**Oryza sativa glucan endo-1,3-beta-D-glucosidase (Os09g0379900)**

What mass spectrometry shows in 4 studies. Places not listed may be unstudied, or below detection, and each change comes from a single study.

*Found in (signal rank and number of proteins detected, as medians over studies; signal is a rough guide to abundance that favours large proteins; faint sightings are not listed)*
* seedling: rank 550 of 4200 (1 study)
* leaf: rank 1000 of 7000 (2 studies, 310 to 1700)
* seed: rank 1900 of 6000 (1 study)
* shoot (Oryza sativa with Rhizoctonia solani): rank 1700 of 4300 (1 study)
* shoot: rank 1700 of 4300 (1 study)

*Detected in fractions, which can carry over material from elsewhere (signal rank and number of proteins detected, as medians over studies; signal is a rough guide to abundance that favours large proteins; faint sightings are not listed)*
* shoot, extracellular vesicles: rank 1000 of 3900 (1 study)

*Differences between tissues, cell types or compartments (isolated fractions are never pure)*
* Oryza sativa; seed vs leaf: 6.5-fold lower (n=3)